## Aedes aegypti Actin-1 (ACT-1)

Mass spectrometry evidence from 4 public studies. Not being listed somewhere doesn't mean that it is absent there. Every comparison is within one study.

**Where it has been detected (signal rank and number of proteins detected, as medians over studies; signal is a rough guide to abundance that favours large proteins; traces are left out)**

- midgut: rank 120 of 2900 (1 study)
- hemolymph: rank 360 of 1100 (1 study)
- Aag-2 cells: rank 970 of 1400 (1 study)

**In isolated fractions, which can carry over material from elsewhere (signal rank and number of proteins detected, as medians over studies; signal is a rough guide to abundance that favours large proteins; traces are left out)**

- ovarian follicle, eggshell: rank 28 of 220 (1 study)